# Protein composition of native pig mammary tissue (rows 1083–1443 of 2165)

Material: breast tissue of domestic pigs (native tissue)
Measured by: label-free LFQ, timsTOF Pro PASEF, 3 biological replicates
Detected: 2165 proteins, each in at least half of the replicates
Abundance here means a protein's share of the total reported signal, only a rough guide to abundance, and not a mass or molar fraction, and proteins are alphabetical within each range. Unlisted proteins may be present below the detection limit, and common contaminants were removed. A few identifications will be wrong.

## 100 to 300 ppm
A0A5G2RE84 (PDZ domain-containing protein); AP2B1 (Adaptor related protein complex 2 subunit beta 1); ARPC3 (Actin-related protein 2/3 complex subunit 3); CA1 (Carbonic anhydrase); CD47 (Integrin-associated protein); CMPK1 (UMP-CMP kinase); CNRIP1 (CB1 cannabinoid receptor-interacting protein 1); COX6C (Cytochrome c oxidase subunit 6C); DDX5 (DEAD box protein 5); DDX6 (RNA helicase); ECM1 (Extracellular matrix protein 1); EIF2S1 (Eukaryotic translation initiation factor 2 subunit 1); EIF3A (Eukaryotic translation initiation factor 3 subunit A); EIF4A3 (RNA helicase); EIF5 (Eukaryotic translation initiation factor 5); ELOVL6 (Elongation of very long chain fatty acids protein 6); ERAP1 (Aminopeptidase); FBP1 (Fructose-bisphosphatase); GFUS (GDP-4-keto-6-deoxy-D-mannose-3,5-epimerase-4-reductase); GPD2 (Glycerol-3-phosphate dehydrogenase); GPS1 (G protein pathway suppressor 1); HSPB6 (Heat shock protein family B (small) member 6); LNPEP (Leucyl and cystinyl aminopeptidase); LOC100127131 (Tubulin alpha chain); LOC102165015 (Uncharacterized protein).
LTBP4 (Latent transforming growth factor beta binding protein 4); MAGOH (Uncharacterized protein); MYDGF (Myeloid derived growth factor); NCLN (Nicalin); NUCKS1 (Nuclear casein kinase and cyclin dependent kinase substrate 1); NUDT21 (Cleavage and polyadenylation specificity factor subunit 5); PEA15 (15 kDa phosphoprotein enriched in astrocytes); PON1 (Paraoxonase 1); PRDX5 (Peroxiredoxin-5); PRPS2 (Ribose-phosphate diphosphokinase); PSMD14 (26S proteasome regulatory subunit RPN11); RER1 (Protein RER1); SF3B1 (Splicing factor 3B subunit 1 isoform 1); SLA-DRA1 (MHC class II antigen); SORBS1 (Sorbin and SH3 domain containing 1); STAT3 (Signal transducer and activator of transcription); STIP1 (Stress induced phosphoprotein 1); STRAP (Uncharacterized protein); TARS1 (Threonyl-tRNA synthetase); TMEM268 (V-type proton ATPase subunit G); TWF1 (Twinfilin actin binding protein 1); UBLCP1 (Nuclear proteasome inhibitor UBLCP1); XPO5 (Exportin 5).

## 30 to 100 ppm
A0A287AEV6 (Uncharacterized protein); A0A287AP95 (Ig-like domain-containing protein); AACS (Acetoacetyl-CoA synthetase); ABCB8 (ATP binding cassette subfamily B member 8); ABCE1 (ATP binding cassette subfamily E member 1); ABHD16A (Alpha/beta hydrolase domain-containing protein 16A); ACAP2 (ArfGAP with coiled-coil, ankyrin repeat and PH domains 2); ACAT2 (Acetyl-CoA acetyltransferase 2).
ACE (Angiotensin-converting enzyme); ACIN1 (Apoptotic chromatin condensation inducer 1); ACOT9 (Acyl-CoA thioesterase 9); ACOX1 (Acyl-coenzyme A oxidase); ACP1 (Low molecular weight phosphotyrosine protein phosphatase); ACSL5 (Acyl-CoA synthetase long chain family member 5); ACSS3 (Propionate--CoA ligase); ACTR1B (Actin related protein 1B).
ADD1 (Adducin 1); AFDN (Afadin, adherens junction formation factor); AHNAK2 (Uncharacterized protein); ALAD (Delta-aminolevulinic acid dehydratase); ANO6 (Anoctamin); ANXA8 (Annexin); AP1AR (Uncharacterized protein FAM241A); APCS (Serum amyloid P-component).
APEX1 (DNA-(apurinic or apyrimidinic site) endonuclease); API5 (Apoptosis inhibitor 5); APPL1 (Adaptor protein, phosphotyrosine interacting with PH domain and leucine zipper 1); ARL1 (ADP ribosylation factor like GTPase 1); ARL8B (Uncharacterized protein); ATG3 (Autophagy related 3); ATP1B1 (Sodium/potassium-transporting ATPase subunit beta-1); ATP2B4 (Calcium-transporting ATPase).
ATP5F1D (ATP synthase F1 subunit delta); AZGP1 (Alpha-2-glycoprotein 1, zinc-binding); AZU1 (Azurocidin); BANF1 (BAF nuclear assembly factor 1); BET1 (Bet1 golgi vesicular membrane trafficking protein); BLVRB (Biliverdin reductase B); BUB3 (BUB3 mitotic checkpoint protein); C5 (Complement C5a anaphylatoxin).
C7 (Complement component C7); CA2 (Carbonic anhydrase); CAMK2G (Calcium/calmodulin-dependent protein kinase); CAPN7 (Calpain-7); CASP3 (Caspase-3); CCAR2 (Cell cycle and apoptosis regulator 2); CCDC6 (Coiled-coil domain containing 6); CD163 (Scavenger receptor cysteine-rich type 1 protein M130).
CHCHD3 (MICOS complex subunit MIC19 isoform 2); CHMP4B (Uncharacterized protein); CKAP5 (Cytoskeleton associated protein 5); CLASP1 (Cytoplasmic linker associated protein 1); CMBL (Carboxymethylenebutenolidase homolog); COPS2 (COP9 signalosome complex subunit 2); COPZ1 (Coatomer subunit zeta); CORO1A (Coronin).
COX5A (Cytochrome c oxidase polypeptide Va); COX6B (Cytochrome c oxidase subunit); CPT2 (Carnitine palmitoyltransferase 2); CRIP2 (Uncharacterized protein); CSDE1 (Cold shock domain containing E1); CSE1L (Chromosome segregation 1-like protein); CSNK2A1 (Casein kinase II subunit alpha isoform X1); CSNK2B (Casein kinase II subunit beta).
CTNNB1 (Catenin beta 1); CUL4B (CULLIN_2 domain-containing protein); CYP2S1 (Uncharacterized protein); CYRIB (CYFIP related Rac1 interactor B); DAD1 (Dolichyl-diphosphooligosaccharide--protein glycosyltransferase subunit DAD1); DBNL (Drebrin like); DDB1 (DNA damage-binding protein 1); DDX21 (RNA helicase).
DEK (Protein DEK); DENR (Density-regulated protein); DERA (2-deoxy-D-ribose 5-phosphate aldolase); DERL1 (Derlin); DHX15 (RNA helicase); DNAJA1 (DnaJ homolog subfamily A member 1 isoform 1); DNAJB11 (DnaJ homolog subfamily B member 11); DNPEP (Aspartyl aminopeptidase).
DPYD (Dihydropyrimidine dehydrogenase); DYNLL1 (Dynein light chain); ECH1 (Enoyl-CoA hydratase 1); ECI2 (Enoyl-CoA delta isomerase 2); EEA1 (Uncharacterized protein); EEF1E1 (Eukaryotic translation elongation factor 1 epsilon-1 isoform 1); EIF2S2 (Eukaryotic translation initiation factor 2 subunit beta); EIF2S3 (Protein-synthesizing GTPase).
EIF3D (Eukaryotic translation initiation factor 3 subunit D); EIF3F (Eukaryotic translation initiation factor 3 subunit F); EIF3G (Eukaryotic translation initiation factor 3 subunit G); EIF3H (Eukaryotic translation initiation factor 3 subunit H); EIF3I (Eukaryotic translation initiation factor 3 subunit I); EIF3J (Eukaryotic translation initiation factor 3 subunit J); EIF3K (Eukaryotic translation initiation factor 3 subunit K); EIF4G1 (Eukaryotic translation initiation factor 4 gamma 1).
EIF4G2 (Eukaryotic translation initiation factor 4 gamma 2); EMD (Emerin); EMILIN2 (Elastin microfibril interfacer 2); ENOSF1 (L-fuconate dehydratase); EPS15 (Epidermal growth factor receptor pathway substrate 15); ESD (S-formylglutathione hydrolase); EWSR1 (EWS RNA binding protein 1); FAM120A (Family with sequence similarity 120A).
FAM3C (Protein FAM3C); FARP1 (FERM, ARH/RhoGEF and pleckstrin domain protein 1); FGL2 (Fibrinogen like 2); FKBP3 (Peptidylprolyl isomerase); FKBP5 (Peptidylprolyl isomerase); FKBP9 (Peptidylprolyl isomerase); FOLR2 (Folate binding protein); G3BP1 (G3BP stress granule assembly factor 1).
GALM (Galactose mutarotase); GLRX3 (Glutaredoxin 3); GLUL (Glutamine synthetase); GNAQ (Guanine nucleotide-binding protein G(q) subunit alpha); GORASP2 (Golgi reassembly stacking protein 2); GPX4 (Phospholipid hydroperoxide glutathione peroxidase); GPX7 (Glutathione peroxidase); GSS (Glutathione synthetase).
GUSB (Beta-glucuronidase); GYG1 (Glycogenin 1); H2AZ2 (Histone H2A); HARS1 (Histidine--tRNA ligase, cytoplasmic); HDAC2 (Histone deacetylase 2); HEXA (Beta-hexosaminidase); HIBCH (3-hydroxyisobutyryl-CoA hydrolase, mitochondrial); HMOX2 (Heme oxygenase).
HPRT1 (Hypoxanthine-guanine phosphoribosyltransferase); HRAS (HRas proto-oncogene, GTPase); HSPA12B (Uncharacterized protein); HSPE1 (10 kDa heat shock protein, mitochondrial); HSPH1 (Heat shock 110 kDa protein); HUWE1 (HECT-type E3 ubiquitin transferase); HYI (Putative hydroxypyruvate isomerase); IDI1 (Isopentenyl-diphosphate Delta-isomerase).
IPO7 (Importin 7); IPO9 (Importin 9); IQGAP2 (IQ motif containing GTPase activating protein 2); KARS1 (Lysine--tRNA ligase); KDELR1 (ER lumen protein-retaining receptor); KERA (Keratocan); KIF5B (Kinesin-like protein); KTN1 (Kinectin 1).
LAMB3 (Laminin subunit beta 3); LAMC2 (Laminin subunit gamma 2); LANCL1 (LanC like 1); LARP1 (La ribonucleoprotein 1, translational regulator); LARS1 (Leucyl-tRNA synthetase); LEMD2 (LEM domain nuclear envelope protein 2); LGALS3 (Galectin); LOC100523123 (IF rod domain-containing protein).
LOC100523670 (IF rod domain-containing protein); LOC100624785 (Tubulin beta chain); LOC100738684 (Malignant T-cell-amplified sequence); LOC110257905 (Thymosin beta); LOC110260088 (Eukaryotic translation initiation factor 3 subunit C); LOC110261221 (Cytochrome P450 2J2); LPCAT2 (Lysophosphatidylcholine acyltransferase 2); LPCAT3 (Lysophosphatidylcholine acyltransferase 3).
LRBA (LPS responsive beige-like anchor protein); LRPPRC (Leucine rich pentatricopeptide repeat containing); M6PR (Mannose-6-phosphate receptor, cation dependent); MACF1 (Microtubule actin crosslinking factor 1); MAGT1 (Dolichyl-diphosphooligosaccharide--protein glycosyltransferase subunit MAGT1); MAN2B1 (Alpha-mannosidase); MAPK3 (Mitogen-activated protein kinase); MCCC2 (Methylcrotonoyl-CoA carboxylase 2).
MCM3 (DNA helicase); MCM4 (DNA helicase); MCM7 (DNA replication licensing factor MCM7); MFAP2 (Microfibril associated protein 2); MME (Atriopeptidase); MMP14 (Matrix metalloproteinase-14); MOGS (Mannosyl-oligosaccharide glucosidase); MROH1 (Maestro heat like repeat family member 1).
MTA2 (Metastasis associated 1 family member 2); MTDH (Metadherin); MX1 (Interferon-induced GTP-binding protein Mx1); NAGA (Alpha-galactosidase); NAGK (GlcNAc kinase); NANS (AFP-like domain-containing protein); NDRG1 (N-myc downstream-regulated gene 1 protein); NDUFA10 (NADH dehydrogenase [ubiquinone] 1 alpha subcomplex subunit 10, mitochondrial).
NDUFA13 (Complex I-B16.6); NDUFB10 (Complex I-PDSW); NDUFB8 (NADH dehydrogenase [ubiquinone] 1 beta subcomplex subunit 8, mitochondrial); NDUFC2 (NADH dehydrogenase [ubiquinone] 1 subunit C2); NDUFS3 (Complex I-30kD); NDUFS7 (Complex I-20kD); NMT1 (Glycylpeptide N-tetradecanoyltransferase); NOP10 (Nucleolar protein 10).
NPC1 (NPC intracellular cholesterol transporter 1); NSUN2 (NOL1/NOP2/Sun domain family member 2); NT5E (Ecto-5-nucleotidase); NUCB2 (Uncharacterized protein); NUP93 (Nuclear pore complex protein Nup93); NUTF2 (Nuclear transport factor 2); OLA1 (Obg-like ATPase 1); OPA1 (Dynamin-like 120 kDa protein, form S1).
ORMDL2 (ORM1-like protein); ORMDL3 (ORM1-like protein); P3H3 (Procollagen-proline 3-dioxygenase); PACSIN2 (Protein kinase C and casein kinase substrate in neurons 2); PAFAH1B2 (Platelet activating factor acetylhydrolase 1b catalytic subunit 2); PDCD4 (Programmed cell death protein 4); PDIA5 (Protein disulfide isomerase family A member 5); PDLIM1 (PDZ and LIM domain 1).
PDXK (Pyridoxal kinase); PEX19 (Peroxin-19); PGLS (6-phosphogluconolactonase); PGM2 (Phosphoglucomutase 2); PLCD1 (Phosphoinositide phospholipase C); PNP (Purine nucleoside phosphorylase); PODN (LRRNT domain-containing protein); PPP1CB (Serine/threonine-protein phosphatase PP1-beta catalytic subunit).
PPP4C (Serine/threonine-protein phosphatase); PPP5C (Serine/threonine-protein phosphatase); PRORP (Proteasome subunit alpha type); PRRC1 (Proline rich coiled-coil 1); PSAP (Saposin-B-Val); PSMA1 (Proteasome subunit alpha type); PSMA3 (Proteasome subunit alpha type); PSMD1 (26S proteasome non-ATPase regulatory subunit 1).
PSMD13 (26S proteasome non-ATPase regulatory subunit 13); PSMD6 (26S proteasome non-ATPase regulatory subunit 6); PSMD8 (26S proteasome non-ATPase regulatory subunit 8); PSME2 (Proteasome activator complex subunit 2); PSPC1 (Paraspeckle component 1); PSPH (O-phosphoserine phosphohydrolase); PTER (Parathion hydrolase-related protein); PTGES3 (Prostaglandin E synthase 3).
PTGFRN (Prostaglandin F2 receptor inhibitor); PTRH2 (Aminoacyl-tRNA hydrolase); PYCR1 (Pyrroline-5-carboxylate reductase); Q69DK8 (Complement C1s subcomponent); QARS1 (Glutaminyl-tRNA synthetase); RAB10 (RAB10, member RAS oncogene family); RANBP1 (RAN binding protein 1); RBM3 (Uncharacterized protein).
RBM39 (RNA binding motif protein 39); RENBP (GlcNAc 2-epimerase); RHOG (Rho-related GTP-binding protein RhoG); RNASE4 (Ribonuclease 4); RO60 (Ro60, Y RNA binding protein); ROCK2 (Rho-associated protein kinase 2); RPL35A (60S ribosomal protein L35a); RPS23 (40S ribosomal protein S23).
RPS27L (40S ribosomal protein S27); SART3 (Spliceosome associated factor 3, U4/U6 recycling protein); SCAMP3 (Secretory carrier-associated membrane protein); SCFD2 (Sec1 family domain containing 2); SDHC (Succinate dehydrogenase cytochrome b560 subunit, mitochondrial); SEC11A (Signal peptidase complex catalytic subunit SEC11); SEC61A1 (SEC61 translocon subunit alpha 1); SERBP1 (Plasminogen activator inhibitor 1 RNA-binding protein isoform 1).
SERPINA5 (Serpin family A member 5); SF3A1 (Splicing factor 3a subunit 1); SF3A3 (Splicing factor 3A subunit 3 isoform 1); SF3B4 (Splicing factor 3b subunit 4); SF3B6 (Splicing factor 3B subunit 6); SGCD (Sarcoglycan delta); SH3BGRL (SH3 domain binding glutamate rich protein like); SLC25A13 (Solute carrier family 25 member 13).
SLC25A24 (Solute carrier family 25 member 24); SLC2A4 (Glucose transporter type 4, insulin-responsive); SMARCA5 (SWI/SNF related, matrix associated, actin dependent regulator of chromatin, subfamily a, member 5); SNRNP200 (Protogenin isoform X1); SNRPA (U1 small nuclear ribonucleoprotein A); SNRPD2 (Small nuclear ribonucleoprotein Sm D2); SNTB1 (Syntrophin beta 1); SNU13 (Ribonucloprotein).
SNX2 (Sorting nexin-2); SNX3 (Sorting nexin-3); SNX5 (Sorting nexin); SRP68 (Signal recognition particle 68); SRPRB (Signal recognition particle receptor subunit beta); SRRT (Arsenite-resistance protein 2); SSRP1 (FACT complex subunit SSRP1); STAM (Signal transducing adaptor molecule).
SULT1A3 (Sulfotransferase); SUPT5H (Transcription elongation factor SPT5); SYNM (Synemin); TCERG1 (Transcription elongation regulator 1); TCHH (Trichohyalin); TM9SF2 (Transmembrane 9 superfamily member); TMBIM6 (Bax inhibitor 1); TMOD3 (Tropomodulin 3).
TNPO1 (Transportin 1); TOLLIP (Toll interacting protein); TOM1 (Target of myb1 membrane trafficking protein); TOMM40 (Translocase of outer mitochondrial membrane 40); TOP2B (DNA topoisomerase 2); TOR1AIP1 (Torsin 1A interacting protein 1); TPP1 (Tripeptidyl peptidase 1); TPR (Nucleoprotein TPR).
TXN (Thioredoxin); U2AF1 (Splicing factor U2AF 35 kDa subunit); UAP1 (UDP-N-acetylglucosamine pyrophosphorylase 1); UBE2I (UBC core domain-containing protein); UBE2Z (Ubiquitin-conjugating enzyme E2 Z); UQCR10 (Ubiquinol-cytochrome c reductase complex); VAPB (Vesicle-associated membrane protein-associated protein B); VPS16 (Vacuolar protein sorting-associated protein 16 homolog).
VPS26A (VPS26, retromer complex component A); VPS29 (Vacuolar protein sorting-associated protein 29); VPS4B (Vesicle-fusing ATPase); VTA1 (Vesicle trafficking 1); VWA1 (von Willebrand factor A domain containing 1); WARS1 (Tryptophan--tRNA ligase, cytoplasmic); YKT6 (Uncharacterized protein); ZADH2 (Prostaglandin reductase 3 isoform 1).
ZBTB8OS (Protein archease).